Title: Pde4dip, Myomegalin in Mus musculus [Q80YT7]

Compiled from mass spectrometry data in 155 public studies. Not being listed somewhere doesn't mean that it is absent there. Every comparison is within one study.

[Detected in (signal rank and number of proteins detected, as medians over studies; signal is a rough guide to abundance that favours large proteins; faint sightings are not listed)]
  colon epithelial cells	#1300 of 6800 (3 studies, 1200 to 1900)
  cortical neurons (Mus musculus with West Nile virus)	#1200 of 4800 (1 study)
  colon epithelium (Mus musculus with Citrobacter rodentium)	#1600 of 6300 (1 study)
  cortical neurons	#1700 of 5200 (6 studies, 910 to 3800)
  bEnd.3 cells	#1800 of 5600 (1 study)
  RAW264.7 cells (Mus musculus with Streptococcus suis)	#1300 of 2800 (1 study)
  NSC-34 cells	#2200 of 6300 (1 study)
  cortical astrocytes	#2200 of 6500 (1 study)
  T cells	#2400 of 7400 (1 study)
  intestinal crypts	#1800 of 3800 (2 studies, 1700 to 1900)
  microglia	#2400 of 7000 (3 studies, 2100 to 4800)
  diaphragm	#2300 of 6100 (1 study)
  primary neurons	#2900 of 9200 (1 study)
  NIH-3T3 cells	#2500 of 6800 (3 studies, 750 to 4600)
  skeletal muscle	#2000 of 3800 (5 studies, 760 to 2300)
  glomeruli	#3200 of 9700 (1 study)
  cortical GFP-negative cells	#2100 of 3900 (2 studies, 1000 to 3200)
  pancreatic islets	#2900 of 7200 (4 studies, 2200 to 3400)
  glomerulus	#3000 of 7200 (2 studies, 1800 to 4200)
  iKras PDAC cells	#2500 of 5100 (1 study)
  striatum	#2700 of 5700 (3 studies, 2300 to 3400)
  kidney	#3100 of 7300 (4 studies, 2500 to 4600)
  large intestine	#3100 of 7300 (1 study)
  sublingual gland	#2300 of 3900 (1 study)
  podocytes	#3200 of 7400 (1 study)
  distal colon	#2900 of 6000 (1 study)
  intestinal epithelial cells	#3200 of 7300 (1 study)
  neocortex	#2700 of 5100 (1 study)
  immortalized macrophages	#2700 of 4900 (1 study)
  inhibitory forebrain neurons	#2400 of 3800 (1 study)
  ovary	#3000 of 5900 (1 study)
  pericytes	#2800 of 5000 (1 study)
  CD8 T cells	#3300 of 6700 (3 studies, 450 to 3800)
  Paneth cells (Mus musculus with Salmonella enterica)	#2700 of 4600 (1 study)
  embryo head	#3500 of 7400 (1 study)
  N9 microglia	#3200 of 6300 (1 study)
  Paneth cells	#2800 of 4600 (1 study)
  submandibular gland	#2600 of 3900 (1 study)
  astrocytes	#3400 of 6800 (2 studies, 2600 to 4300)
  heart	#2600 of 3800 (2 studies, 2400 to 2800)
  proximal colon	#3300 of 5900 (1 study)
  heart left ventricle	#3000 of 5100 (1 study)
  ML-1 cells	#3600 of 7100 (1 study)
  spinal cord	#3100 of 5100 (2 studies, 1600 to 4600)
  liver	#3500 of 6300 (20 studies, middle half 3000 to 4100)
  spleen	#4200 of 8600 (2 studies, 2800 to 5500)
  B16-F10 cells	#3900 of 7400 (1 study)
  cardiac outflow tract	#3600 of 6200 (1 study)
  soleus muscle	#3300 of 5100 (2 studies, 3100 to 3400)
  forebrain excitatory neurons	#3200 of 4700 (1 study)
  bone marrow-derived macrophages	#3900 of 7100 (2 studies, 3300 to 4500)
  fibroblasts	#4100 of 7900 (1 study)
  small intestine	#3600 of 6000 (2 studies, 3300 to 3900)
  MIN6 cells	#3500 of 5600 (2 studies, 2100 to 5000)
  embryonic cerebral cortex	#3700 of 6200 (2 studies, 2900 to 4400)
  mIMCD3 cells	#3500 of 5500 (1 study)
  mast cells	#3900 of 6600 (1 study)
  round spermatids	#4000 of 7000 (1 study)
  AML12 cells	#3600 of 5600 (2 studies, 2200 to 5000)
  ileum	#3800 of 6100 (1 study)
  retina	#4200 of 7500 (2 studies, 3100 to 5300)
  lung fibroblasts	#4100 of 7100 (1 study)
  hippocampus	#4100 of 7000 (2 studies, 3400 to 4700)
  forebrain	#4300 of 7600 (1 study)
  gonadal adipose tissue	#4000 of 6400 (1 study)
  hepatocytes	#3800 of 5800 (2 studies, 2700 to 4900)
  pancreas	#4200 of 7000 (3 studies, 780 to 4600)
  intestine	#4500 of 7600 (3 studies, 2300 to 5200)
  brain	#4400 of 7400 (5 studies, 3400 to 4700)
  dorsal root ganglion	#4900 of 8800 (2 studies, 4100 to 5700)
  hippocampal neurons	#4700 of 8000 (1 study)
  E0771 cells	#4100 of 6000 (1 study)
  subcutaneous adipose tissue	#5000 of 8700 (1 study)
  colon	#5000 of 8800 (3 studies, 2600 to 5200)
  stomach	#4600 of 7400 (2 studies, 4000 to 5300)
  cytotoxic T cells	#4200 of 6000 (1 study)
  splenic red pulp macrophages	#4400 of 6400 (1 study)
  cerebral cortex	#4400 of 6300 (3 studies, 2200 to 4400)
  visceral adipose tissue	#5200 of 8700 (1 study)
  MutuDC cells	#4500 of 6400 (1 study)
  C2C12 cells	#4800 of 7200 (1 study)
  Th2 cells	#4800 of 7200 (1 study)
  hepatoma cells	#5300 of 8600 (1 study)
  thalamus	#5400 of 8800 (1 study)
  embryonic fibroblasts	#5100 of 7700 (5 studies, 1600 to 6000)
  brown adipose tissue	#5300 of 7900 (1 study)
  Hepa 1-6 cells	#5300 of 7800 (1 study)
  lung	#5900 of 9100 (3 studies, 4600 to 6100)

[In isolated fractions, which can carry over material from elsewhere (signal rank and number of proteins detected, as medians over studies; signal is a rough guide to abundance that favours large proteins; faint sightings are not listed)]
  bone marrow neutrophils, neutrophil extracellular traps	#830 of 4600 (1 study)
  bone marrow neutrophils, neutrophil extracellular traps (Mus musculus with SFTS virus)	#1200 of 4200 (1 study)

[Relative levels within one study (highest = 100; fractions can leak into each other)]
  skeletal muscle 100, liver 78, large intestine 65, kidney 60, down to lung 33

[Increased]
  primary B cells from mouse lymph nodes; activated vs naive: 30-fold (n=3)
  splenic CD23+ B cells from mice, purified and stimulated in vitro; TLR9 ligand added vs none, in wild-type B cells stimulated with anti-IgM and anti-CD40: 1.5-fold (n=4)
  splenic CD23+ B cells from mice, purified and stimulated in vitro; TLR9 ligand added vs none, in Rock1 knockout B cells stimulated with anti-IgM and anti-CD40: 1.4-fold (n=4)
  in vitro activated cytotoxic T lymphocytes from mouse, maintained in IL-2; Usp30 knockout vs wild type, IL-2 maintained: 2.1-fold (n=4)
  hypothalamus of male diet-induced obese C57BL/6J mice; GLP-1RA vs vehicle: 2-fold (n=5)
  hypothalamus of male diet-induced obese C57BL/6J mice; GLP-1RA/tesaglitazar conjugate vs vehicle: 2.2-fold (n=5)
  mouse kidney medullary (KM) cells; ethanol vs untreated, in wild-type cells: quantified only in WT EtOH (n=3)
  neocortex lysate of CD-1 mice; E15.5 vs E14: 1.9-fold (n=3)
  YFP-high sorted Purkinje neurons of mice; Mfn2 knockout vs control, at 8 weeks: 2.4-fold (n=3)
  sorted male germ cells from mouse testis; zygotene vs leptotene spermatocytes: quantified only in Zygotene (n=3)

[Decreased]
  brain of C57BL/6J mice; 4 weeks vs 1 week of age: 2.6-fold (n=9)
  EpCAM+ colonic epithelial cells sorted from distal colon of C57BL/6 mice; wild-type C. rodentium-attached cells (6 dpi) vs uninfected: 1.8-fold (n=3)
  EpCAM+ colonic epithelial cells sorted from distal colon of C57BL/6 mice; CRM12 C. rodentium-attached cells (6 dpi) vs uninfected: 1.8-fold (n=3)
  mouse embryonic fibroblasts and early iPSC colonies during reprogramming with Yamanaka factors; CYLD-deficient vs wild-type, day 3 of reprogramming: 2.3-fold (n=3)
  mouse embryonic fibroblasts and early iPSC colonies during reprogramming with Yamanaka factors; day 3 vs day 0 of reprogramming, CYLD-deficient: 1.9-fold (n=3)
  hearts of mice; Rbm20-R636Q homozygous (DCM) vs wild type, both given PBS: 1.5-fold (n=4)
  mouse Hepa1-6 hepatoma cells; 6-AN/Cys@ZIF-8 (24 h) vs untreated: 1.6-fold (n=4)
  immortalized mouse macrophages with CRISPR MARCKS knockout; LPS (6 h) vs untreated, in MARCKS knockout cells: 1.8-fold (n=3)
  immortalized mouse macrophages with CRISPR MARCKS knockout; LPS (24 h) vs untreated, in MARCKS knockout cells: 1.5-fold (n=3)
  Lin-negative leukemia stem cells sorted from spleens of leukemic mice; Slc6a6 (TauT) knockout vs wild type: 1.5-fold (n=5)
  oocytes isolated from mouse ovaries; postnatal day 15 vs day 10: quantified only in P10 (n=6)
  back skin of adult mice; zileuton vs vehicle gel, both with imiquimod: 1.6-fold (n=6)

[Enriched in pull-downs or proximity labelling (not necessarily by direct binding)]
  anti-GR ChIP pull-downs from mouse embryonic fibroblasts; anti-GR pull-down vs IgG pull-down, in wild-type cells: quantified only in wild-type GR (n=3)
  streptavidin pull-downs of APEX2-biotinylated proteins from the substantia nigra pars compacta of adult mice with Anxa1-Cre-targeted dopamine neurons; Anxa1-Cre APEX2 pull-down vs Cre-negative control, Lrrk2 G2019S vehicle: 59-fold (n=3)

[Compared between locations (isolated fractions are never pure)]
  Mus musculus synaptic membranes; cerebellum vs hippocampus, males: 2-fold lower (n=4)
  Mus musculus; dorsal spinal cord vs dorsal root ganglia: 1.5-fold lower (n=6)
  Mus musculus; kidney vs brain: 1.6-fold higher (n=2)
  Mus musculus nuclear extract; kidney vs liver, ZT7: 1.5-fold higher (n=3)
  Mus musculus; liver vs brain: 1.4-fold higher (n=2)
  Mus musculus membranes; lung vs liver: quantified only in Liver untreated (n=3)
  mouse neural stem cells; nucleus vs cytosol: 1.8-fold lower (n=4)

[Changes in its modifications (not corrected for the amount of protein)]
  S2187 phosphorylation (Q80YT7): muscle bundles of mice; compound 258 (2 h) vs vehicle (2 h): 8.9-fold higher (n=5)
  S2187 phosphorylation (Q80YT7): muscle bundles of mice; compound 258 (30 min) vs vehicle (30 min): 13-fold higher (n=5)
  S747 phosphorylation (Q80YT7): quiescent primary lung fibroblasts from mice, grown to confluence in culture; 32 °C vs 37 °C, both in 350 mOsm/l medium: 1.3-fold higher (n=2)